TGGT1_321530 (cathepsin CPL), Toxoplasma gondii

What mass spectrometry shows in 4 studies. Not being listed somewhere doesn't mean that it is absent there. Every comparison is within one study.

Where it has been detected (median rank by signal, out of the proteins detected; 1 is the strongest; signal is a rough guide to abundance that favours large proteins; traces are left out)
- tachyzoites; rank 1400 of 4400 (3 studies, 1100 to 2300)
- cultured cells; rank 1600 of 2600 (1 study)

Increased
- iron depletion (deferoxamine) vs control, in Toxoplasma gondii GT1 tachyzoites purified from infected human foreskin fibroblast cultures: 1.8x (n=3)